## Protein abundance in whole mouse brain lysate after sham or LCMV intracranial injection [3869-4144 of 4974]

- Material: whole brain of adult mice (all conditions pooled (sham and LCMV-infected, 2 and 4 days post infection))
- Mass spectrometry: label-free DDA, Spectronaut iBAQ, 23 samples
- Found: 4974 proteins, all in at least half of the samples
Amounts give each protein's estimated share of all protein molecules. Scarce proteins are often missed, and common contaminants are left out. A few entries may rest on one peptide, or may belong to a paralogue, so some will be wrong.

rank	gene	description	amount (ppm)	found in
3869	Yipf5	Protein YIPF5	2.6	23/23
3870	Fndc10	Fibronectin type III domain-containing protein 10	2.6	23/23
3871	Usp32	Ubiquitin carboxyl-terminal hydrolase 32	2.6	23/23
3872	Efhd1	EF-hand domain-containing protein D1	2.6	23/23
3873	Paf1	RNA polymerase II-associated factor 1 homolog	2.6	23/23
3874	Hexim1	Protein HEXIM1	2.6	23/23
3875	Cdh15	Cadherin-15	2.6	22/23
3876	Mief1	Mitochondrial dynamics protein MID51	2.6	23/23
3877	Ankrd28	Serine/threonine-protein phosphatase 6 regulatory ankyrin repeat subunit A	2.6	23/23
3878	Flywch1	FLYWCH-type zinc finger-containing protein 1	2.6	23/23
3879	Lrrtm2	Leucine-rich repeat transmembrane neuronal protein 2	2.6	23/23
3880	Lmtk2	Serine/threonine-protein kinase LMTK2	2.6	23/23
3881	Dph2	2-(3-amino-3-carboxypropyl)histidine synthase subunit 2	2.6	23/23
3882	Ppip5k1	Inositol hexakisphosphate and diphosphoinositol-pentakisphosphate kinase 1	2.6	23/23
3883	Amigo1	Amphoterin-induced protein 1	2.6	23/23
3884	Tpk1	Thiamine pyrophosphokinase 1	2.5	23/23
3885	Ubac1	Ubiquitin-associated domain-containing protein 1	2.5	23/23
3886	F11r	Junctional adhesion molecule A	2.5	23/23
3887	Stard5	StAR-related lipid transfer protein 5	2.5	23/23
3888	Mrps31	Small ribosomal subunit protein mS31	2.5	23/23
3889	Ppil3	Peptidyl-prolyl cis-trans isomerase-like 3	2.5	23/23
3890	Nacad	NAC-alpha domain-containing protein 1	2.5	23/23
3891	Nrgn	Neurogranin	2.5	23/23
3892	Tmem120a	Transmembrane protein 120A	2.5	23/23
3893	Fhip2a	FHF complex subunit HOOK interacting protein 2A	2.5	23/23
3894	Bmpr2	Bone morphogenetic protein receptor type-2	2.5	23/23
3895	Antkmt	Adenine nucleotide translocase lysine N-methyltransferase	2.5	23/23
3896	Ptgs1	Prostaglandin G/H synthase 1	2.5	23/23
3897	Tmem68	DGAT1/2-independent enzyme synthesizing storage lipids	2.5	23/23
3898	Psmg2	Proteasome assembly chaperone 2	2.5	23/23
3899	Tlcd4	TLC domain-containing protein 4	2.5	23/23
3900	Dmap1	DNA methyltransferase 1-associated protein 1	2.5	23/23
3901	Mapda	N6-Methyl-AMP deaminase	2.5	23/23
3902	Ophn1	Oligophrenin-1	2.5	23/23
3903	Wdsub1	WD repeat, SAM and U-box domain-containing protein 1	2.5	23/23
3904	Gpn1	GPN-loop GTPase 1	2.4	23/23
3905	Lingo3	Leucine-rich repeat and immunoglobulin-like domain-containing nogo receptor-interacting protein 3	2.4	23/23
3906	Snx18	Sorting nexin	2.4	23/23
3907	Anapc4	Anaphase-promoting complex subunit 4	2.4	23/23
3908	Kbtbd3	Kelch repeat and BTB domain-containing protein 3	2.4	23/23
3909	Cmip	C-Maf-inducing protein	2.4	23/23
3910	Smg9	Nonsense-mediated mRNA decay factor SMG9	2.4	23/23
3911	Ccdc91	Coiled-coil domain-containing protein 91	2.4	23/23
3912	Bcas2	Pre-mRNA-splicing factor SPF27	2.4	23/23
3913	Tmppe	Transmembrane protein with metallophosphoesterase domain	2.4	23/23
3914	Dnajc30	DnaJ homolog subfamily C member 30, mitochondrial	2.4	23/23
3915	Cwc27	Spliceosome-associated protein CWC27 homolog	2.4	23/23
3916	Ubxn2b	UBX domain-containing protein 2B	2.4	23/23
3917	Pik3cb	Phosphatidylinositol 4,5-bisphosphate 3-kinase catalytic subunit beta isoform	2.4	23/23
3918	Vps37a	Vacuolar protein sorting-associated protein 37A	2.4	23/23
3919	Vars2	Valine--tRNA ligase, mitochondrial	2.4	23/23
3920	Omp	Olfactory marker protein	2.4	23/23
3921	Tspan14	Tetraspanin-14	2.4	23/23
3922	Pex19	Peroxisomal biogenesis factor 19	2.4	23/23
3923	Ldhd	Probable D-lactate dehydrogenase, mitochondrial	2.4	23/23
3924	Nup160	Nuclear pore complex protein Nup160	2.4	23/23
3925	Adh1	Alcohol dehydrogenase 1	2.4	23/23
3926	Slc25a21	Mitochondrial 2-oxodicarboxylate carrier	2.3	23/23
3927	Mms19	MMS19 nucleotide excision repair protein homolog	2.3	23/23
3928	Scaf8	SR-related and CTD-associated factor 8	2.3	23/23
3929	Tbc1d23	TBC1 domain family member 23	2.3	23/23
3930	Lzts3	Leucine zipper putative tumor suppressor 3	2.3	23/23
3931	Slitrk1	SLIT and NTRK-like protein 1	2.3	23/23
3932	Tmsb4x	Thymosin beta-4	2.3	20/23
3933	Nsg2	Neuronal vesicle trafficking-associated protein 2	2.3	23/23
3934	Gpx3	Glutathione peroxidase 3	2.3	23/23
3935	Ylpm1	YLP motif-containing protein 1	2.3	23/23
3936	Efnb1	Ephrin-B1	2.3	23/23
3937	Cth	Cystathionine gamma-lyase	2.3	23/23
3938	Tbc1d22b	TBC1 domain family, member 22B	2.3	23/23
3939	Ttbk1	Tau-tubulin kinase 1	2.3	23/23
3940	Rpap3	RNA polymerase II-associated protein 3	2.3	23/23
3941	Nfyc	Nuclear transcription factor Y subunit gamma	2.3	23/23
3942	Ythdc2	3'-5' RNA helicase YTHDC2	2.3	23/23
3943	Chgb	Secretogranin-1	2.2	23/23
3944	Il33	Interleukin-33	2.2	23/23
3945	Cacna1a	Voltage-dependent P/Q-type calcium channel subunit alpha-1A	2.2	23/23
3946	Cog2	Conserved oligomeric Golgi complex subunit 2	2.2	23/23
3947	Tax1bp1	Tax1-binding protein 1 homolog	2.2	23/23
3948	Nars2	Asparaginyl-tRNA synthetase	2.2	23/23
3949	Ube2q1	Ubiquitin-conjugating enzyme E2 Q1	2.2	23/23
3950	Pde8a	High affinity cAMP-specific and IBMX-insensitive 3',5'-cyclic phosphodiesterase 8A	2.2	23/23
3951	Heatr5b	HEAT repeat-containing protein 5B	2.2	23/23
3952	Gpr89	Golgi pH regulator	2.2	23/23
3953	Pex3	Peroxisomal biogenesis factor 3	2.2	23/23
3954	Ogfr	Opioid growth factor receptor	2.2	23/23
3955	Jcad	Junctional cadherin 5-associated protein	2.2	23/23
3956	Itih5	Inter-alpha-trypsin inhibitor heavy chain H5	2.2	23/23
3957	Cstf1	Cleavage stimulation factor subunit 1	2.2	23/23
3958	Kcnj11	ATP-sensitive inward rectifier potassium channel 11	2.2	23/23
3959	Myorg	Myogenesis-regulating glycosidase	2.2	23/23
3960	Serpinf2	Alpha-2-antiplasmin	2.2	23/23
3961	Smyd3	Histone-lysine N-methyltransferase SMYD3	2.2	23/23
3962	Gm16286	Predicted gene 16286	2.1	23/23
3963	Pltp	Phospholipid transfer protein	2.1	23/23
3964	Ormdl3	ORM1-like protein 3	2.1	23/23
3965	Tmem63b	Mechanosensitive cation channel TMEM63B	2.1	23/23
3966	Aftph	Aftiphilin	2.1	23/23
3967	Smim8	Small integral membrane protein 8	2.1	23/23
3968	Nup88	Nuclear pore complex protein Nup88	2.1	23/23
3969	Gprasp1	G-protein coupled receptor-associated sorting protein 1	2.1	23/23
3970	Mertk	Tyrosine-protein kinase Mer	2.1	23/23
3971	Xiap	E3 ubiquitin-protein ligase XIAP	2.1	23/23
3972	Cdk9	Cyclin-dependent kinase 9	2.1	23/23
3973	Usp9x	Probable ubiquitin carboxyl-terminal hydrolase FAF-X	2.1	23/23
3974	Syt13	Synaptotagmin-13	2.1	23/23
3975	Tmem186	Transmembrane protein 186	2.1	23/23
3976	Nckap1l	Nck-associated protein 1-like	2.1	23/23
3977	Scrib	Protein scribble homolog	2.1	23/23
3978	Sec16a	Protein transport protein Sec16A	2.1	23/23
3979	Dpcd	Protein DPCD	2.1	23/23
3980	Fv1	Friend virus susceptibility protein 1	2.1	23/23
3981	Lmbrd1	Lysosomal cobalamin transport escort protein LMBD1	2	23/23
3982	Gpr162	Probable G-protein coupled receptor 162	2	23/23
3983	Grik3	Glutamate receptor ionotropic, kainate 3	2	23/23
3984	Slc43a2	Large neutral amino acids transporter small subunit 4	2	23/23
3985	Mfge8	Lactadherin	2	23/23
3986	Grid1	Glutamate receptor ionotropic, delta-1	2	23/23
3987	Ybx3	Y-box-binding protein 3	2	23/23
3988	Ears2	Nondiscriminating glutamyl-tRNA synthetase EARS2, mitochondrial	2	23/23
3989	Utrn	Utrophin	2	23/23
3990	Zc3h7b	Zinc finger CCCH type-containing 7B	2	23/23
3991	Fermt3	Fermitin family homolog 3	2	23/23
3992	Dync2i2	Cytoplasmic dynein 2 intermediate chain 2	2	23/23
3993	Aldh1a2	Retinal dehydrogenase 2	2	23/23
3994	Nup214	Nuclear pore complex protein Nup214	2	23/23
3995	Pcdh17	Protocadherin 17	2	23/23
3996	Kit	Mast/stem cell growth factor receptor Kit	2	23/23
3997	Trmu	Mitochondrial tRNA-specific 2-thiouridylase 1	2	23/23
3998	Ddx21	Nucleolar RNA helicase 2	2	23/23
3999	Lrrc8c	Volume-regulated anion channel subunit LRRC8C	2	23/23
4000	P4htm	Transmembrane prolyl 4-hydroxylase	1.9	23/23
4001	Dkk3	Dickkopf-related protein 3	1.9	23/23
4002	Xkr7	XK-related protein 7	1.9	23/23
4003	Reep6	Receptor expression-enhancing protein 6	1.9	23/23
4004	Tmem266	Transmembrane protein 266	1.9	22/23
4005	Leo1	RNA polymerase-associated protein LEO1	1.9	23/23
4006	Gjb1	Gap junction beta-1 protein	1.9	23/23
4007	Q9CPS8	Small membrane A-kinase anchor protein	1.9	23/23
4008	Aaas	Aladin	1.9	23/23
4009	Lipa	Lysosomal acid lipase/cholesteryl ester hydrolase	1.9	23/23
4010	Adarb1	Double-stranded RNA-specific editase 1	1.9	23/23
4011	Dyrk1a	Dual specificity tyrosine-phosphorylation-regulated kinase 1A	1.9	23/23
4012	Pycard	Apoptosis-associated speck-like protein containing a CARD	1.9	23/23
4013	Chga	Chromogranin-A	1.9	23/23
4014	Pcsk1n	ProSAAS	1.9	23/23
4015	Lrig1	Leucine-rich repeats and immunoglobulin-like domains protein 1	1.9	23/23
4016	Nhlrc3	NHL repeat-containing protein 3	1.9	23/23
4017	Plxdc2	Plexin domain-containing protein 2	1.9	23/23
4018	Cacng5	Voltage-dependent calcium channel gamma-5 subunit	1.9	23/23
4019	Ednrb	Endothelin receptor type B	1.9	23/23
4020	Otulin	Ubiquitin thioesterase otulin	1.9	23/23
4021	Nrp2	Neuropilin-2	1.9	23/23
4022	Ccdc9	Coiled-coil domain-containing protein 9	1.9	23/23
4023	Wdr6	tRNA (34-2'-O)-methyltransferase regulator WDR6	1.8	23/23
4024	Kcnj16	Inward rectifier potassium channel 16	1.8	23/23
4025	Niban1	Protein Niban 1	1.8	23/23
4026	Tnfrsf21	Tumor necrosis factor receptor superfamily member 21	1.8	23/23
4027	Lima1	LIM domain and actin-binding protein 1	1.8	23/23
4028	Thumpd3	tRNA (guanine(6)-N(2))-methyltransferase THUMP3	1.8	23/23
4029	Frs2	Fibroblast growth factor receptor substrate 2	1.8	23/23
4030	Cnot11	CCR4-NOT transcription complex subunit 11	1.8	23/23
4031	Tacc2	Transforming acidic coiled-coil-containing protein 2	1.8	23/23
4032	Vhl	von Hippel-Lindau disease tumor suppressor	1.8	23/23
4033	Spata2	Spermatogenesis-associated protein 2	1.8	23/23
4034	Dcc	Netrin receptor DCC	1.8	23/23
4035	Irf3	Interferon regulatory factor 3	1.8	23/23
4036	Aurkaip1	Small ribosomal subunit protein mS38	1.8	23/23
4037	Hs2st1	Heparan sulfate 2-O-sulfotransferase 1	1.8	23/23
4038	Terf2ip	Telomeric repeat-binding factor 2-interacting protein 1	1.8	23/23
4039	Rimkla	N-acetylaspartylglutamate synthase A	1.8	23/23
4040	Cep41	Centrosomal protein of 41 kDa	1.8	23/23
4041	Mbd2	Methyl-CpG-binding domain protein 2	1.8	23/23
4042	Nxf1	Nuclear RNA export factor 1	1.8	23/23
4043	Fam219a	2310028H24Rik protein	1.8	22/23
4044	Atg14	Beclin 1-associated autophagy-related key regulator	1.8	23/23
4045	Gtf2f1	General transcription factor IIF subunit 1	1.8	23/23
4046	Lrrfip1	Leucine-rich repeat flightless-interacting protein 1	1.8	23/23
4047	Mpv17l2	Mpv17-like protein 2	1.8	23/23
4048	Tfb1m	Dimethyladenosine transferase 1, mitochondrial	1.8	23/23
4049	Ttc5	Tetratricopeptide repeat protein 5	1.8	23/23
4050	Dhps	Deoxyhypusine synthase	1.8	23/23
4051	Pcsk1	Neuroendocrine convertase 1	1.8	23/23
4052	Fhl2	Four and a half LIM domains protein 2	1.8	23/23
4053	Dvl1	Segment polarity protein dishevelled homolog DVL-1	1.8	23/23
4054	Egfr	Epidermal growth factor receptor	1.8	23/23
4055	Fez1	Fasciculation and elongation protein zeta-1	1.8	23/23
4056	Ppil4	Peptidyl-prolyl cis-trans isomerase-like 4	1.8	23/23
4057	Lrrc4c	Leucine-rich repeat-containing protein 4C	1.8	23/23
4058	Hspa14	Heat shock 70 kDa protein 14	1.7	23/23
4059	Prpf3	U4/U6 small nuclear ribonucleoprotein Prp3	1.7	23/23
4060	Kcna3	Potassium voltage-gated channel subfamily A member 3	1.7	23/23
4061	Slc25a26	Mitochondrial S-adenosylmethionine carrier protein	1.7	23/23
4062	Abca5	Cholesterol transporter ABCA5	1.7	23/23
4063	Gnl3l	Guanine nucleotide-binding protein-like 3-like protein	1.7	23/23
4064	Nup153	Nuclear pore complex protein Nup153	1.7	23/23
4065	Ufsp1	Ufm1-specific protease 1	1.7	23/23
4066	Nbas	Neuroblastoma-amplified sequence	1.7	23/23
4067	Thoc1	THO complex subunit 1	1.7	23/23
4068	Gls2	Glutaminase liver isoform, mitochondrial	1.7	23/23
4069	Gusb	Beta-glucuronidase	1.7	23/23
4070	Atp23	Mitochondrial inner membrane protease ATP23	1.7	23/23
4071	Trip12	E3 ubiquitin-protein ligase TRIP12	1.7	23/23
4072	Hs1bp3	HCLS1-binding protein 3	1.7	23/23
4073	Tfip11	Tuftelin-interacting protein 11	1.7	23/23
4074	Yipf4	Protein YIPF4	1.7	23/23
4075	Erap1	Endoplasmic reticulum aminopeptidase 1	1.7	23/23
4076	Cdk5r2	Cyclin-dependent kinase 5 activator 2	1.7	23/23
4077	Rttn	Rotatin	1.7	23/23
4078	Noct	Nocturnin	1.7	23/23
4079	Vps37b	Vacuolar protein sorting-associated protein 37B	1.7	23/23
4080	Gid8	Glucose-induced degradation protein 8 homolog	1.7	20/23
4081	Itga3	Integrin alpha-3	1.7	23/23
4082	Ss18l1	Calcium-responsive transactivator	1.7	23/23
4083	Cbln2	Cerebellin-2	1.7	23/23
4084	Plxnc1	Plexin-C1	1.7	23/23
4085	Irf2bp1	Interferon regulatory factor 2-binding protein 1	1.6	23/23
4086	Rbm5	RNA-binding protein 5	1.6	23/23
4087	Lurap1	Leucine rich adaptor protein 1	1.6	23/23
4088	Snx7	Sorting nexin-7	1.6	23/23
4089	Tram1	Translocating chain-associated membrane protein 1	1.6	23/23
4090	Fam98c	Family with sequence similarity 98, member C	1.6	23/23
4091	Lipt2	Octanoyl-[acyl-carrier-protein]:protein N-octanoyltransferase LIPT2, mitochondrial	1.6	23/23
4092	Yrdc	Threonylcarbamoyl-AMP synthase	1.6	23/23
4093	Rigi	Antiviral innate immune response receptor RIG-I	1.6	23/23
4094	Sybu	Syntabulin	1.6	23/23
4095	Tyro3	Tyrosine-protein kinase receptor TYRO3	1.6	23/23
4096	Eeig1	Early estrogen-induced gene 1 protein	1.6	23/23
4097	Gabra5	Gamma-aminobutyric acid receptor subunit alpha-5	1.6	23/23
4098	Bid	BH3-interacting domain death agonist	1.6	22/23
4099	Cabp1	Calcium-binding protein 1	1.6	23/23
4100	Cdh8	Cadherin-8	1.6	23/23
4101	Zfyve27	Protrudin	1.6	23/23
4102	Q80X32	UPF0461 protein C5orf24 homolog	1.6	23/23
4103	Miga1	Mitoguardin 1	1.6	23/23
4104	Fmo1	Flavin-containing monooxygenase 1	1.6	23/23
4105	Ric8b	Chaperone Ric-8B	1.6	23/23
4106	Fryl	FRY-like transcription coactivator	1.6	23/23
4107	Grcc10	Protein C10	1.6	23/23
4108	Elfn1	Protein ELFN1	1.6	23/23
4109	Rragb	Ras-related GTP-binding protein B	1.6	23/23
4110	Gbp2	Guanylate-binding protein 2	1.6	23/23
4111	Pja2	E3 ubiquitin-protein ligase Praja-2	1.6	23/23
4112	Scg5	Neuroendocrine protein 7B2	1.6	23/23
4113	Srsf9	Serine/arginine-rich splicing factor 9	1.6	23/23
4114	Msh2	DNA mismatch repair protein Msh2	1.6	23/23
4115	Q3TQI7	Splicing factor C9orf78 homolog	1.6	23/23
4116	Elapor2	Endosome/lysosome-associated apoptosis and autophagy regulator family member 2	1.6	23/23
4117	Pbxip1	Pre-B-cell leukemia transcription factor-interacting protein 1	1.6	23/23
4118	Kcna5	Potassium voltage-gated channel subfamily A member 5	1.6	23/23
4119	Unc119b	Protein unc-119 homolog B	1.6	23/23
4120	Abcc8	ATP-binding cassette, sub-family C (CFTR/MRP), member 8	1.6	23/23
4121	Ciao3	Cytosolic iron-sulfur assembly component 3	1.6	23/23
4122	Rpp25	Ribonuclease P protein subunit p25	1.6	23/23
4123	Cx3cl1	Fractalkine	1.6	23/23
4124	Nwd2	NACHT and WD repeat domain-containing protein 2	1.6	23/23
4125	Slc25a29	Mitochondrial basic amino acids transporter	1.6	23/23
4126	Plxna2	Plexin-A2	1.6	23/23
4127	Slc9a7	Sodium/hydrogen exchanger 7	1.5	23/23
4128	Egln1	Egl nine homolog 1	1.5	23/23
4129	Cerk	Ceramide kinase	1.5	23/23
4130	Exosc1	Exosome complex component CSL4	1.5	23/23
4131	Slitrk4	SLIT and NTRK-like protein 4	1.5	23/23
4132	Col1a1	Collagen alpha-1(I) chain	1.5	23/23
4133	Huwe1	E3 ubiquitin-protein ligase HUWE1	1.5	23/23
4134	Igsf1	Immunoglobulin superfamily member 1	1.5	23/23
4135	Mrpl57	Large ribosomal subunit protein mL63	1.5	22/23
4136	Tecpr2	Tectonin beta-propeller repeat-containing 2	1.5	23/23
4137	Ntaq1	Protein N-terminal glutamine amidohydrolase	1.5	23/23
4138	Galnt2	Polypeptide N-acetylgalactosaminyltransferase 2	1.5	23/23
4139	Nudt8	Mitochondrial coenzyme A diphosphatase NUDT8	1.5	23/23
4140	Kat7	Histone acetyltransferase KAT7	1.5	23/23
4141	Xkr4	XK-related protein 4	1.5	23/23
4142	Sdc3	Syndecan-3	1.5	23/23
4143	Jpt2	Jupiter microtubule associated homolog 2	1.5	22/23
4144	Vma22	Vacuolar ATPase assembly protein VMA22	1.5	23/23